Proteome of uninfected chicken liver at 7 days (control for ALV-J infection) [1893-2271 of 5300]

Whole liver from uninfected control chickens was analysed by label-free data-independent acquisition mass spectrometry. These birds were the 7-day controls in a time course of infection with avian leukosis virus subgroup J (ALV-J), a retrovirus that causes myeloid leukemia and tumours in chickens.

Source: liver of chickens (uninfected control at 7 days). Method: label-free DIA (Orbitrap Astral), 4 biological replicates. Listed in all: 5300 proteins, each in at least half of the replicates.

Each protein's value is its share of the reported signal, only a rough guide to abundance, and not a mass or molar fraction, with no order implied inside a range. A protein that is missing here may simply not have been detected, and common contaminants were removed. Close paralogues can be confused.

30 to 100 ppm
gene name	accession	protein name
A0A8V0X2U7	A0A8V0X2U7	FACT complex subunit
A0A8V0XI20	A0A8V0XI20	Large ribosomal subunit protein mL52
A0A8V0XUY8	A0A8V0XUY8	Acid phosphatase 6, lysophosphatidic
A0A8V0ZGD1	A0A8V0ZGD1	Uncharacterized protein
A0A8V0ZNR4	A0A8V0ZNR4	N-alpha-acetyltransferase 50
A0A8V0ZVA9	A0A8V0ZVA9	Granulins domain-containing protein
AASS	A0A8V0XA66	Aminoadipate-semialdehyde synthase
ABCA8	A0A8V1ACU8	ABC transporter domain-containing protein
ABCD4	A0A8V0XKY2	ATP binding cassette subfamily D member 4
ABRACL	A0A8V0XR28	Costars family protein ABRACL
ACBD3	A0A8V0YUV6	Acyl-CoA binding domain containing 3
ACBD5	Q5ZHQ6	Acyl-CoA-binding domain-containing protein 5
ACOX3	A0A8V0Y170	Acyl-coenzyme A oxidase
ACP2	A0A8V0ZSD7	Lysosomal acid phosphatase
ACP6	A0A8V0XZT8	Acid phosphatase 6, lysophosphatidic
ACTL6A	A0A8V0YYJ9	Actin like 6A
AGFG1	A0A1D5P882	ArfGAP with FG repeats 1
AIG1	A0A8V0XN31	Androgen induced 1
ALG12	A0A8V0Y1Q5	Mannosyltransferase
ALG6	Q802T2	Dolichyl pyrophosphate Man9GlcNAc2 alpha-1,3-glucosyltransferase
ANKLE2	A0A8V0ZAD6	Ankyrin repeat and LEM domain containing 2
ANXA11	A0A1D5PN32	Annexin
AP3B1	A0A8V0YAI9	AP-3 complex subunit beta
AP3M1	Q5ZMP7	AP-3 complex subunit mu-1
ARHGAP1	A0A8V0ZTS4	Rho GTPase activating protein 1
ARHGDIB	F1NLT8	Rho GDP dissociation inhibitor beta
ASPG	A0A8V0YN84	asparaginase
ATL2	A0A3Q3ANR7	Atlastin GTPase 2
ATPAF2	A0A8V0Z276	ATP synthase mitochondrial F1 complex assembly factor 2
BCL2L1	Q07816	Bcl-2-like protein 1
BCL2L14	A0A8V0ZTL6	Apoptosis facilitator Bcl-2-like protein 14
BCO1	Q9I993	Beta,beta-carotene 15,15'-dioxygenase
BF1	A0ZXL5	MHC BF1 class I
BNIP1	A0A8V0Y325	BCL2 interacting protein 1
BROX	E1BY06	BRO1 domain-containing protein BROX
BTF3	A0A8V0Y5G0	Transcription factor BTF3
C1S	A0A8V0ZX35	Complement C1s
C4	A0A8V0X8J3	Complement 4
C4A	A0A8V0XEE0	Complement C4 gamma chain
C4BPM	A0A8V1A2Q9	Complement component 4 binding protein, membrane
C9orf64	E1C455	Queuosine 5'-phosphate N-glycosylase/hydrolase
CAB39	R4GI86	Calcium binding protein 39
CACYBP	A0A8V0YGN9	Calcyclin-binding protein
CAND2	E1BVC2	Cullin associated and neddylation dissociated 2 (putative)
CASP1	A0A8V1AL60	Caspase-1
CASP6	A0A1D5PPP7	Caspase-6
CATHL1	Q6QLQ5	Cathelicidin-1
CCAR1	A0A8V0ZRM0	Cell division cycle and apoptosis regulator 1
CCDC93	Q5ZKI4	Coiled-coil domain-containing protein 93
CD63	A0A8V0ZSG5	CD63 molecule
CDC42EP1	A0A8V0YPR1	CDC42 effector protein 1
CDK5RAP3	A0A8V0ZNV5	CDK5 regulatory subunit associated protein 3
CEBPB	Q05826	CCAAT/enhancer-binding protein beta
CFAP54	A0A8V0YFF9	Cilia and flagella associated protein 54
CFH	A0A8V0YEL1	Sushi domain-containing protein
CHMP5	E1BSI4	Charged multivesicular body protein 5
CIAO1	A0A8V0ZD81	Probable cytosolic iron-sulfur protein assembly protein CIAO1
CKAP5	A0A3Q2U985	Cytoskeleton associated protein 5
CNP	A0A8V0ZSX0	2',3'-cyclic-nucleotide 3'-phosphodiesterase
COBLL1	A0A8V1A6A5	Cordon-bleu WH2 repeat protein like 1
COL18A1	A0A8V0YMR4	Collagen, type XVIII, alpha 1
COPS2	A0A8V0YUP6	COP9 signalosome complex subunit 2
COPS3	Q5ZJF1	COP9 signalosome complex subunit 3
COPS4	A0A8V0XKL6	COP9 signalosome complex subunit 4
COQ4	A0A8V1ACA1	Ubiquinone biosynthesis protein COQ4 homolog, mitochondrial
COQ5	Q5ZLL5	2-methoxy-6-polyprenyl-1,4-benzoquinol methylase, mitochondrial
CORO1B	A0A8V0ZQD9	Coronin
CREB1	A0A8V1A2K3	cAMP responsive element binding protein 1
CRELD2	A0A8V0Y1R9	Cysteine rich with EGF like domains 2
CRIP1	A0A8V0YKN7	Cysteine rich protein 1
CSNK2A1	P21868	Casein kinase II subunit alpha
CUL1	A0A1D5P2L3	Cullin 1
CUL3	A0A8V1AA49	Cullin 3
CWF19L1	A0A8V0Y310	CWF19-like protein 1
CYP4F11	A0A8V0XGX7	Cytochrome P450 family 4 subfamily F member 11
DAB2	A0A8V0YMC5	DAB adaptor protein 2
DBN1	P18302	Drebrin
DCTN1	P35458	Dynactin subunit 1
DCTN2	Q9PTG6	Dynactin subunit 2
DCTN4	A0A8V0YQM1	Dynactin subunit 4
DDX18	A0A8V0ZNU6	ATP-dependent RNA helicase
DEK	A0A8V0Y1P8	DEK proto-onco
DGUOK	A0A8V0ZF03	Deoxyguanosine kinase
DNAJC19	A0A1D5PZ83	Mitochondrial import inner membrane translocase subunit TIM14
DNAJC8	F1ND15	DnaJ heat shock protein family (Hsp40) member C8
DNPEP	A0A8V0Z5E8	Aspartyl aminopeptidase
DOCK7	A0A8V0ZPI8	Dedicator of cytokinesis 7
DRG1	F1NX13	Developmentally regulated GTP binding protein 1
DRG2	F1NIK3	Developmentally regulated GTP binding protein 2
DYNC1LI2	A0A8V0XWS5	Dynein light intermediate chain
DYNLRB1	A0A8V0ZTZ2	Dynein light chain roadblock
EDC3	Q5ZLS2	Enhancer of mRNA-decapping protein 3
EIF2B4	A0A8V0Y016	Translation initiation factor eIF2B subunit delta
EIF4G3	A0A8V0ZAW7	Eukaryotic translation initiation factor 4 gamma 3
EMC2	A0A3Q2UDL9	ER membrane protein complex subunit 2
EMC7	E1C0R9	Endoplasmic reticulum membrane protein complex subunit 7
EMILIN1	A0A8V0Y0F3	Elastin microfibril interfacer 1
ENTPD6	A0A1L1RPW8	Ectonucleoside triphosphate diphosphohydrolase 6
EPHX1	A0A8V0YU01	Epoxide hydrolase
EPN2	A0A3Q2UI02	Epsin 2
ERAP1	A0A1L1RVF4	Aminopeptidase
ERG28	A0A1D5PJH0	Ergosterol biosynthesis 28 homolog
EWSR1	A0A8V0X7E7	EWS RNA binding protein 1
EXOC8	Q5ZJ43	Exocyst complex component 8
FAAHL	A0A8V1A316	Amidase domain-containing protein
FAF2	A0A8V0YCZ4	Fas associated factor family member 2
FAM179B	A0A3Q2U6Y4	Pre-mRNA processing factor 39
FBLN1	O73775	Fibulin-1
FBLN5	A0A8V0YRM0	Fibulin-5
FBN1	A0A8V0ZDK1	Fibrillin 1
FBXL8	F1NNN0	F-box and leucine rich repeat protein 8
FBXO44	A0A8V0ZH27	F-box protein 44
FDFT1	A0A8V0Y926	Squalene synthase
FMO4	A0A8V0YLW5	Proline rich coiled-coil 2C
FN3K	A0A8V1AM70	protein-ribulosamine 3-kinase
FREM1	A0A8V0YPJ1	FRAS1 related extracellular matrix 1
FUNDC2	A0A1D5PY21	FUN14 domain-containing protein 2
GART-B	A0A8V0YG94	Trifunctional purine biosynthetic protein adenosine-3
GBF1	A0A8V0ZGA4	Golgi brefeldin A resistant guanine nucleotide exchange factor 1
GCHFR	A0A1D5PZT4	GTP cyclohydrolase 1 feedback regulatory protein
GDPD1	A0A8V1AFL0	Glycerophosphodiester phosphodiesterase domain containing 1
GFPT1	A0A1D5PXH4	glutamine--fructose-6-phosphate transaminase (isomerizing)
GLS2	A0A8V0YFM7	glutaminase
GM2A	A0A8V0Z086	GM2 ganglioside activator
GNB4	E1BW98	G protein subunit beta 4
GNPNAT1	A0A8V0ZBU4	Glucosamine 6-phosphate N-acetyltransferase
GRB2	Q07883	Growth factor receptor-bound protein 2
GRK5	E1BQG4	G protein-coupled receptor kinase
GYG1	A0A1D5PAA8	glycogenin glucosyltransferase
HDAC1	P56517	Histone deacetylase 1
HDHD2	A0A8V0YH66	Haloacid dehalogenase-like hydrolase domain-containing protein 2
HDHD5	A0A8V0YEP4	Haloacid dehalogenase like hydrolase domain containing 5
HGS	A0A8V1AHP0	Hepatocyte growth factor-regulated tyrosine kinase substrate
HK1	A0A8V0ZM20	Hexokinase-1
HK2	A0A8V0Z3D4	Hexokinase-2
HMBS	A0A8V1A1G1	hydroxymethylbilane synthase
HMGN1	A0A8V0YDY2	High mobility group nucleosome binding domain 1
HNRNPD	A0A8V0XIC8	Heteroous nuclear ribonucleoprotein D
HPCAL1	P42324	Hippocalcin-like protein 1
HSD17B7	A0A1D5PWW3	Hydroxysteroid 17-beta dehydrogenase 7
HSD3B7	A0A8V1AL99	3-beta hydroxysteroid dehydrogenase/isomerase domain-containing protein
IDE	A0A8V0ZI42	Insulin degrading enzyme
IDH3B	A0A8V0XNW9	Isocitrate dehydrogenase
ILK	Q9DF58	Scaffold protein ILK
IMPDH2	A0A1D5PSI2	Inosine-5'-monophosphate dehydrogenase
INTS5	A0A8V0X0V3	Integrator complex subunit 5
IQGAP3	A0A1D5PIZ8	IQ motif containing GTPase activating protein 1
IQSEC1	A0A3Q2UEH0	IQ motif and Sec7 domain ArfGEF 1
ISPD	A0A8V0XCK8	D-ribitol-5-phosphate cytidylyltransferase
ITGA5	A0A8V0ZI40	Integrin subunit alpha 5
ITIH3	A0A8V1AC23	Inter-alpha-trypsin inhibitor heavy chain H3
KDELC1	E1BSM9	Protein O-glucosyltransferase 2
KHDRBS1	Q8UUW7	KH domain-containing, RNA-binding, signal transduction-associated protein 1
KLC2	A0A8V0Z790	Kinesin light chain
KPNA5	A0A8V0YPH4	Importin subunit alpha
KTN1	Q90631	Kinectin
LAMA4	A0A8V0YED5	Laminin subunit alpha 4
LAMB1	A0A8V0Y380	Laminin subunit beta 1
LAMC1	A0A8V0YB27	Laminin subunit gamma 1
LAMP1	P05300	Lysosome-associated membrane glycoprotein 1
LAMTOR5	F1NRX4	Ragulator complex protein LAMTOR5
LDAH	Q5F477	Lipid droplet-associated hydrolase
LHPP	A0A8V0X406	Phospholysine phosphohistidine inorganic pyrophosphate phosphatase
LIMA1	A0A8V0ZL56	LIM domain and actin binding 1
LIMS1	A0A8V0YKP0	LIM domain-containing protein
LIPT2	A0A8V0X3P1	Octanoyl-[acyl-carrier-protein]:protein N-octanoyltransferase LIPT2, mitochondrial
LMF1	A0A8V0Z6Q0	Lipase maturation factor
LOC100857331	A0A8V1ABU0	Ig-like domain-containing protein
LOC107049486	A0A8V0X2S3	N-terminal amino-acid N(alpha)-acetyltransferase NatA
LOC107050177	A0A8V0X1U5	DR1 associated protein 1
LOC107050620	A0A8V0X3G7	CWF21 domain-containing protein
LOC107051391	A0A8V0XEA4	Fission, mitochondrial 1
LOC121106941	A0A8V0X692	Estradiol 17-beta-dehydrogenase 8
LOC423222	A0A8V0ZCE1	Acyl-coenzyme A thioesterase 1
LOC429249	A0A8V0X6K1	VWFD domain-containing protein
LRRC57	A0A1L1RZ25	Leucine rich repeat containing 57
LSM14A	A0A8V0Y0U5	LSM14A, mRNA processing body assembly factor
LSM6	A0A8V0XVL8	LSM6 homolog, U6 small nuclear RNA and mRNA degradation associated
LUC7L3	A0A1D5P7P5	LUC7 like 3 pre-mRNA splicing factor
MAIP1	A0A8V0ZXE8	Matrix AAA peptidase interacting protein 1
MAN1B1	A0A8V1ABV1	alpha-1,2-Mannosidase
MAN2A1	A0A8V0Y7C8	Alpha-mannosidase
MAN2B2	A0A8V0YI96	Alpha-mannosidase
MARCKS	P16527	Myristoylated alanine-rich C-kinase substrate
MAT2L2	A0A8V0ZC18	S-adenosylmethionine synthase
METAP1	Q5ZIM5	Methionine aminopeptidase 1
MIA2	A0A8V0XYE4	SH3 domain-containing protein
MIA3	A0A8V0YZN6	MIA family member 3, ER export factor
MMAB	A0A8V0ZEF2	Metabolism of cobalamin associated B
MON2	A0A1D5P2W5	Protein MON2 homolog
MRPL1	A0A1L1RPU0	Mitochondrial ribosomal protein L1
MRPL16	A0A8V0ZKF1	Large ribosomal subunit protein uL16m
MRPL17	F1NHT8	Large ribosomal subunit protein bL17m
MRPL32	A0A8V0XUL2	Large ribosomal subunit protein bL32m
MRPL35	A0A8V0ZAL3	Large ribosomal subunit protein bL35m
MRPL37	Q5ZI69	Large ribosomal subunit protein mL37
MRPL42	A0A8V0Y6T5	Large ribosomal subunit protein mL42
MRPL44	E1C5L8	Large ribosomal subunit protein mL44
MRPL47	A0A8V0Z4N6	Large ribosomal subunit protein uL29m
MRPL49	A0A8V0X1Z0	Large ribosomal subunit protein mL49
MRPS10	A0A8V0Z9Q9	Small ribosomal subunit protein uS10m
MRPS17	E1C9H4	Mitochondrial ribosomal protein S17
MRPS22	A0A8V0ZWH8	Mitochondrial ribosomal protein S22
MRPS27	A0A8V0YIW2	Mitochondrial ribosomal protein S27
MRPS31	A0A8V0XHK5	Small ribosomal subunit protein mS31
MRPS34	A0A8V0YY68	Mitochondrial ribosomal protein S34
MRPS36	F1N8U1	Mitochondrial ribosomal protein S36
MTA2	A0A8V0XCH4	Metastasis associated 1 family member 2
MTURN	A0A1D5PFS5	Maturin
MVK	A0A8V0ZEQ7	Mevalonate kinase
MYDGF	A0A8V1AJT2	Myeloid derived growth factor
MYEF2	A0A8V0YZ35	Myelin expression factor 2
MYO1D	A0A8V0ZQP1	Unconventional myosin-Id
NAA25	A0A1D5P768	N(alpha)-acetyltransferase 25, NatB auxiliary subunit
NADB-LER2	E1BUD0	NADB-LER2
NANS	Q5ZMH8	N-acetylneuraminate synthase
NAPRT	A0A8V0Y6N9	Nicotinate phosphoribosyltransferase
NCOR1	A0A8V1AKD2	Nuclear receptor corepressor 1
ND2	Q85BF7	NADH-ubiquinone oxidoreductase chain 2
NEMF	A0A8V0Z307	Nuclear export mediator factor
NFX1	A0A8V0XNR2	Nuclear transcription factor, X-box binding 1
NID2	A0A8V0ZBR8	Nidogen 2
NIF3L1	A0A8V1A000	NIF3-like protein 1
NMT1	A0A1L1RKT0	Glycylpeptide N-tetradecanoyltransferase
NOA1	A0A8V0XL92	Nitric oxide associated 1
NOP2	A0A8V0ZNS4	NOP2 nucleolar protein
NPLOC4	A0A1L1RME9	NPL4 homolog, ubiquitin recognition factor
NRDC	F1NLC8	Nardilysin convertase
NSFL1C	Q5ZK10	NSFL1 cofactor p47
NTPCR	A0A8V0XWC1	Nucleoside-triphosphatase, cancer-related
NUBP1	A0A8V0ZAH6	Nucleotide binding protein 1
NUDCD1	A0A8V0XVA3	NudC domain-containing protein 1
NUDCD2	A0A8V0Y779	NudC domain containing 2
NUDT21	A0A8V0ZZL5	Cleavage and polyadenylation specificity factor subunit 5
NUP205	E1BV83	Nucleoporin 205
NUTF2	F1NLL4	Nuclear transport factor 2
OSBP2	A0A8V0X6V4	Oxysterol-binding protein
OXSM	A0A8V0X629	3-oxoacyl-[acyl-carrier-protein] synthase
P13914	P13914	Arylamine N-acetyltransferase, pineal gland isozyme NAT-3
P81475	P81475	Complement factor B-like protease
PDAP1	A0A8V0ZQB9	PDGFA associated protein 1
PDCD6	F1NHD8	Programmed cell death 6
PDS5B	Q5F3U9	Sister chromatid cohesion protein PDS5 homolog B
PDZK1P1	A0A8V0Y139	PDZ domain containing 1
PEF1	A0A1D5P4Z5	Peflin
PEX14	A0A8V0YR24	Peroxisomal membrane protein PEX14
PFDN1	A0A1D5PB69	Prefoldin subunit 1
PFKM	A0A8V1A0E3	6-phosphofructokinase
PGM3	A0A8V0XHU3	Phosphoacetylglucosamine mutase
PHPT1L	A0A3Q3AHU9	14 kDa phosphohistidine phosphatase
PIK3AP1	Q9DDT2	Phosphoinositide 3-kinase adapter protein 1
PIN1	A0A8V0XE39	Peptidyl-prolyl cis-trans isomerase
PLAA	A0A1L1RWJ7	Phospholipase A2 activating protein
PLEKHA7	A0A8V0ZTU5	Pleckstrin homology domain containing A7
PLPP3	A0A8V1A104	Phospholipid phosphatase 3
PLXNB2	A0A8V0X4N3	Plexin B2
POLN	A0A8V0Z9E4	DNA polymerase nu
POLR2H	A0A1D5PED8	RNA polymerase II subunit H
PPM1A	A0A8V0Z031	Protein phosphatase 1A
PPM1B	A0A8V0ZE41	Protein phosphatase, Mg2+/Mn2+ dependent 1B
PPOX	A0A8V1AGW8	Protoporphyrinogen oxidase
PPP1R19L	A0A8V0ZT93	Protein phosphatase 1 regulatory subunit 9 like
PPP1R21	Q5ZL12	Protein phosphatase 1 regulatory subunit 21
PRKACB	A0A8V0ZA79	cAMP-dependent protein kinase
PRKAG1	A0A1D5P8P6	5'-AMP-activated protein kinase subunit gamma-1
PRKAR2A	A0A8V0Z8R3	cAMP-dependent protein kinase type II-alpha regulatory subunit
PRPF40A	A0A8V0Y589	Pre-mRNA processing factor 40 homolog A
PSMA4	A0A8V0ZRB5	Hydroxylysine kinase
PSMG2	A0A8V0X4H8	Proteasome assembly chaperone 2
PSPH	E1C9F4	Phosphoserine phosphatase
PTEN	A0A8V0ZJ28	Phosphatidylinositol 3,4,5-trisphosphate 3-phosphatase and dual-specificity protein phosphatase PTEN
PTRH2	E1BWS4	peptidyl-tRNA hydrolase
QRSL1	A0A8V0YH51	Glutamyl-tRNA(Gln) amidotransferase subunit A, mitochondrial
RAB5B	Q5ZHW4	Ras-related protein Rab-5B
RAB8B	A0A8V0ZXW3	Ras-related protein Rab-8B
RAP1A	A0A8V0ZWU7	small monomeric GTPase
RAP2B	A0A8V0XBX5	small monomeric GTPase
RAPH1	A0A8V0ZLF5	Ras association (RalGDS/AF-6) and pleckstrin homology domains 1
RBM25	A0A8V0ZFJ7	RNA binding motif protein 25
RBM26	A0A1D5NWP6	RNA binding motif protein 26
RBMS1	A0A8V0ZAI5	RNA binding motif single stranded interacting protein 1
RCC1	A0A8V0Z0C9	Regulator of chromosome condensation
RDH11	E1BTL3	Retinol dehydrogenase 11
REEP5	A0A8V0XXE8	Receptor expression-enhancing protein
RICTOR	A0A8V0YDR8	RPTOR independent companion of MTOR complex 2
RIOK3	A0A8V0XND6	Serine/threonine-protein kinase RIO3
RNPS1	E1BV45	RNA binding protein with serine rich domain 1
RPA1	Q5ZJJ2	Replication protein A 70 kDa DNA-binding subunit
RPS6KA3	A0A1D5NWT4	Ribosomal protein S6 kinase
SAP30BP	A0A8V1AFG1	SAP30 binding protein
SART3	A0A8V0ZI49	Spliceosome associated factor 3, U4/U6 recycling protein
SC5D	A0A8V1A482	Sterol-C5-desaturase
SCFD1	A0A8V0XM02	Sec1 family domain containing 1
SCFD2	A0A1D5NZ00	Sec1 family domain containing 2
SCPEP1	A0A8V1AJ84	Carboxypeptidase
SCRN2	A0A8V0ZU99	Secernin-2
SEC16A	A0A8V1A7G0	Protein transport protein sec16
SEC23IP	A0A8V0XG70	SEC23 interacting protein
SEPTIN9	A0A8V1AKB5	Septin 9
SERPIND1	A0A1D5PLZ2	Serpin family D member 1
SF3A3	A0A8V0YIB3	Splicing factor 3a subunit 3
SF3B6	A0A8V0Y6V5	Splicing factor 3b subunit 6
SGPL1	A0A8V0ZCP9	sphinganine-1-phosphate aldolase
SLC25A21	A0A8V0XE35	Mitochondrial 2-oxodicarboxylate carrier
SLC30A1	F1NHZ7	Solute carrier family 30 member 1
SLC30A7	Q5MNV6	Zinc transporter 7
SLC9A3R2	A0A8V0YXB1	Na(+)/H(+) exchange regulatory cofactor NHE-RF
SMARCA2	A0A1D5NTB4	SWI/SNF related, matrix associated, actin dependent regulator of chromatin, subfamily a, member 2
SMARCC2	A0A8V0ZVF5	SWI/SNF related, matrix associated, actin dependent regulator of chromatin subfamily c member 2
SMU1	Q5ZME8	WD40 repeat-containing protein SMU1
SNRPE	P62303	Small nuclear ribonucleoprotein E
SNX1	A0A1L1S0C5	Sorting nexin-1
SON	A0A8V0YE42	SON DNA and RNA binding protein
SORBS1	A0A8V0ZRJ2	Sorbin and SH3 domain containing 1
SPG7	A0A8V0XV92	SPG7, paraplegin matrix AAA peptidase subunit
SRRM1	Q5ZMJ9	Serine/arginine repetitive matrix protein 1
SRSF10	A0A8V0YZE9	Serine/arginine-rich splicing factor 10
SRSF5A	A0A1D5P407	Serine/arginine-rich splicing factor 5a
STAB2	A0A8V0Y0H1	Stabilin 2
STAU2	A0A8V0XED3	Double-stranded RNA-binding protein Staufen homolog 2
STX17	A0A8V0XXS1	Syntaxin 17
STXBP3	A0A8V0YDV4	Syntaxin binding protein 3
SUGCT	A0A1D5PG19	Succinyl-CoA:glutarate-CoA transferase
SUMO1	Q8QGH2	Small ubiquitin-related modifier 1
TAPBP	O73895	Tapasin
TARDBP	Q5ZLN5	TAR DNA-binding protein 43
TARS2	A0A8V1AKI4	threonine--tRNA ligase
TARSL2	A0A8V1A0B9	threonine--tRNA ligase
TAX1BP3	A0A8V1ANM3	Tax1-binding protein 3
TBL2	A0A8V1AMI7	Transducin beta like 2
TCERG1	A0A8V0YLI3	Transcription elongation regulator 1
TGFBI	A0A8V0YP03	Transforming growth factor-beta-induced protein ig-h3
THOC1	A0A1L1RME0	THO complex 1
TIAL1	A0A1L1RXF5	RRM domain-containing protein
TIMM21	A0A8V0X1C0	Mitochondrial import inner membrane translocase subunit Tim21
TIPRL	A0A8V0XU62	TIP41-like protein
TJP1	A0A8V1A7U5	Tight junction protein 1
TMBIM6	A0A8V0ZYS5	Transmembrane BAX inhibitor motif-containing protein 6
TMED2	A0A8V0ZUA4	Transmembrane p24 trafficking protein 2
TMEM126A	A0A8V0XRM3	Transmembrane protein 126A
TMEM147	A0A8V0X6N4	BOS complex subunit TMEM147
TMEM167A	Q5ZII6	Protein kish-A
TMEM214	A0A8V0XVN2	Transmembrane protein 214
TMEM30A	Q5F362	Cell cycle control protein 50A
TMEM43	A0A8V0ZIQ7	Transmembrane protein 43
TMEM82	A0A8V0ZF69	Transmembrane protein 82
TMOD3	A0A8V0ZMW1	Tropomodulin 3
TNFAIP2	A0A8V0YSZ0	TNF alpha induced protein 2
TPP2	A0A8V0XRV0	Tripeptidyl-peptidase 2
TRABD	A0A1D5NX84	TraB domain containing
TRAPPC3	Q5ZI57	Trafficking protein particle complex subunit 3
TTC36	F1NET8	Tetratricopeptide repeat protein 36
TTC37	E1C576	Tetratricopeptide repeat domain 37
TTN	A0A8V0ZUU8	Titin
TUBA4AL	A0A8V0ZQ95	Tubulin alpha chain
TUBB1	A0A8V0YV84	Tubulin beta chain
UBA3	A0A8V0ZBK2	NEDD8-activating enzyme E1 catalytic subunit
UBA5	Q6IVA4	Ubiquitin-like modifier-activating enzyme 5
UBE2G1	Q5ZLH8	E2 ubiquitin-conjugating enzyme
UBE2H	A0A8V0XLH3	E2 ubiquitin-conjugating enzyme
UBE2J1	A0A1L1RND8	E2 ubiquitin-conjugating enzyme
UPF1	A0A8V1AHU8	UPF1 RNA helicase and ATPase
USP10	Q5ZJN4	Ubiquitin carboxyl-terminal hydrolase 10
USP16	A0A8V0Y5F1	Ubiquitin carboxyl-terminal hydrolase 16
VKORC1L1	A0A8V1ALG8	vitamin-K-epoxide reductase (warfarin-sensitive)
VTA1	A0A1L1RRM0	Vesicle trafficking 1
WDFY3	A0A1D5PMX3	WD repeat and FYVE domain containing 3
WDR77	A0A8V1A9J9	Methylosome protein WDR77
WIPF1	A0A8V0ZIK3	WAS/WASL interacting protein family member 1
XPNPEP2	A0A8V0YRT3	X-prolyl aminopeptidase 2
XPO1	A0A1D5P8H7	Exportin 1
YBX3	A0A8V0ZPU8	Y-box binding protein 3
YLPM1	A0A8V0XWJ5	YLP motif containing 1
YME1L1	A0A8V0XSX6	YME1 like 1 ATPase
ZC3HAV1	A0A8V0ZRG1	Zinc finger CCCH-type containing, antiviral 1
ZMPSTE24	A0A1L1RJ89	CAAX prenyl protease
ZNF326	Q5ZJ02	DBIRD complex subunit ZNF326
ZW10	A0A8V0ZXU4	Zw10 kinetochore protein
ZYX	Q04584	Zyxin